== EIF1 Eukaryotic translation initiation factor 1 in Bos taurus [Q5E938] ==

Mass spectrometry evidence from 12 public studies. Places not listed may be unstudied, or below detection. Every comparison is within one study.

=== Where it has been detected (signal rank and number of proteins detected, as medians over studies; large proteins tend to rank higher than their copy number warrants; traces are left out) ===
- testis	rank 410 of 4400 (1 study)
- myoblasts	rank 500 of 4800 (1 study)
- skeletal muscle	rank 300 of 940 (1 study)
- corpus luteum	rank 450 of 1700 (1 study)
- anterior pituitary	rank 720 of 3800 (1 study)
- granulosa cells	rank 820 of 4100 (1 study)
- blastocyst	rank 890 of 2000 (1 study)
- submandibular gland	rank 1200 of 3100 (1 study)
- rumen epithelium	rank 1200 of 3000 (1 study)
- 8-12 cell embryo	rank 1100 of 1600 (1 study)
- arcuate nucleus	rank 1800 of 4300 (1 study)
- endometrial epithelial cells	rank 1200 of 1700 (1 study)

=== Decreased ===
- corpus luteum of German Fleckvieh dairy cows; pregnancy month >7 vs month 1-2: 2.6x (n=8)

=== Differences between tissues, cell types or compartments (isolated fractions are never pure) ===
- insoluble fraction of lens cortex fiber cells from bovine lenses; outer cortex region 2 vs inner cortex: 2x higher (n=4)